Title: Bordetella pertussis bopD – Outer protein D

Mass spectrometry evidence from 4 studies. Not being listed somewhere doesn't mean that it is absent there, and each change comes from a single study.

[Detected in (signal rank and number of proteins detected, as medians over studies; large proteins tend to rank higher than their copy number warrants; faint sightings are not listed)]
- cultured cells	rank 800 of 1500 (3 studies, 220 to 1000)

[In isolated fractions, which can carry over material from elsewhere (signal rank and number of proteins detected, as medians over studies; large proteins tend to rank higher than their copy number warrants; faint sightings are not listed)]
- cultured cells, culture medium	rank 14 of 710 (1 study)

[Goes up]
- iron-depleted vs iron-replete medium, wild type — Bordetella pertussis Tohama I cultured in Steiner-Scholte medium — 11× (n=4)
- iron-depleted vs iron-replete medium, hfq mutant — Bordetella pertussis Tohama I cultured in Steiner-Scholte medium — 6.5× (n=4)

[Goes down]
- JN1 rplN 5'-UTR mutant vs wild type — Bordetella pertussis Tohama I bacterial cells grown in Stainer-Scholte medium — 13× (n=3)
- JN1 rplN 5'-UTR mutant vs wild type — TCA-precipitated culture supernatant of Bordetella pertussis Tohama I grown in Stainer-Scholte medium — 4100× (n=3)
- 50 mM MgSO4 modulating conditions vs non-modulating conditions, in wild type — Bordetella pertussis Tohama I cells grown in Stainer-Scholte medium — 18× (n=5)